PHIKZ281 (Q8SCN1), Pseudomonas phage phiKZ

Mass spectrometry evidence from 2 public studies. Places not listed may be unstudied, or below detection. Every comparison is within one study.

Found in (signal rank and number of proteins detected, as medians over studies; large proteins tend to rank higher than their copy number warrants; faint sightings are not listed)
• cultured cells (Pseudomonas aeruginosa with Pseudomonas phage phiKZ)	no. 820 of 3000 (2 studies, 140 to 1500)

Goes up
• phiKZ infection (5 min) vs uninfected, without Juk — Pseudomonas aeruginosa cells grown in culture — 9.7-fold (n=3)

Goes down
• Juk-expressing vs Juk-lacking cells, both infected with phiKZ for 5 min — Pseudomonas aeruginosa cells grown in culture — 5.1-fold (n=3)